# LMXM_12_0030, Proteasome subunit beta, Leishmania mexicana

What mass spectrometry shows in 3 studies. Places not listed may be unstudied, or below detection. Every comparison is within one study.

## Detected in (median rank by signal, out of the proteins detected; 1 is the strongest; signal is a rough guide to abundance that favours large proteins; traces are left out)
• cultured cells | #180 of 500 (1 study)

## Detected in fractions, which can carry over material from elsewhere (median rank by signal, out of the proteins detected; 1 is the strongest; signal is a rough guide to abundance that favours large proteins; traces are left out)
• metacyclic promastigotes, flagella (Leishmania amazonensis with Leishmania mexicana with Leishmania infantum) | #2400 of 9100 (1 study)

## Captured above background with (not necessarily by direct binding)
• probe 2 pull-down vs DMSO no-probe control, in live Leishmania mexicana promastigotes, streptavidin pull-down after click-chemistry labelling: 2.2x (n=2)
• probe 3 pull-down vs DMSO no-probe control, in live Leishmania mexicana promastigotes, streptavidin pull-down after click-chemistry labelling: 2.3x (n=2)